# GCK – Hexokinase-4 in Homo sapiens

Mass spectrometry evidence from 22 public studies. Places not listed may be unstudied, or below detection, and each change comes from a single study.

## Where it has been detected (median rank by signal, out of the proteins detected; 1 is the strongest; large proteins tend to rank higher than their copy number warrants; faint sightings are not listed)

- hepatocyte spheroids	#1600 of 3400 (2 studies)
- hepatocytes	#1800 of 4500 (5 studies, 1600 to 3000)
- decidua	#1300 of 1900 (1 study)
- primary hepatocytes	#2600 of 5400 (2 studies, 2300 to 2900)
- liver	#2700 of 5100 (10 studies, middle half 2500 to 2900)
- metastatic pancreatic ductal adenocarcinoma tumor	#3900 of 7000 (1 study)
- stem cell-derived islets	#3200 of 4700 (1 study)
- HUVEC	#4400 of 6500 (1 study)

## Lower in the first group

- hepatocellular carcinoma tumor vs adjacent non-tumorous liver — immune cell-depleted cell pellets (tumor, hepatocyte and stromal cells) from liver tissue of patients with hepatocellular carcinoma — 6.5× (n=29)
- autoimmune hepatitis vs metabolic dysfunction-associated steatotic liver disease — liver tissue of adults — 1.6× (n=15)

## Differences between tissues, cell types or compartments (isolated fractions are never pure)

- hepatic stellate cells vs hepatocytes — Homo sapiens — quantified only in Hepatocytes (n=3)
- liver sinusoidal endothelial cells vs hepatocytes — Homo sapiens — quantified only in Hepatocytes (n=3)